**Bacillus subtilis Uncharacterized protein YceE (yceE)**

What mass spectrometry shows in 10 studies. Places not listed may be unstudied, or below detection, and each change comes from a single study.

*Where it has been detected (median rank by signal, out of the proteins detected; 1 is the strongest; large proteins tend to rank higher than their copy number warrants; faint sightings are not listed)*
  cultured cells  no. 410 of 1600 (7 studies, 220 to 1300)
  pellicle biofilm  no. 620 of 2500 (1 study)
  spores and germinating cells  no. 980 of 1500 (1 study)

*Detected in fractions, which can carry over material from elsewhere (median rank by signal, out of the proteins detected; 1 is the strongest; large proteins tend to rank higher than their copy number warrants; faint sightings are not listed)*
  cultured cells, cytosol  no. 220 of 1100 (1 study)
  cultured cells, soluble fraction  no. 330 of 1700 (1 study)

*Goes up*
  3% ethanol (60 min) vs untreated, in Bacillus subtilis PY79 wild-type cells: 6-fold (n=3)
  3% ethanol (60 min) vs untreated, in stressosome deletion strain, in Bacillus subtilis PY79 cells with clean deletion of rsbRA-rsbS and all other stressosome components: 7.2-fold (n=3)
  3% ethanol (60 min) vs untreated, in rsbRA/rsbS stop-codon strain, in Bacillus subtilis PY79 cells with stop codons in rsbRA and rsbS and deletion of other stressosome components: 6-fold (n=3)
  20 h vs 8 h of biofilm growth, in pellicle biofilm of Bacillus subtilis NCIB 3610: 2.5-fold (n=3)
  32 h vs 8 h of biofilm growth, in pellicle biofilm of Bacillus subtilis NCIB 3610: 3-fold (n=3)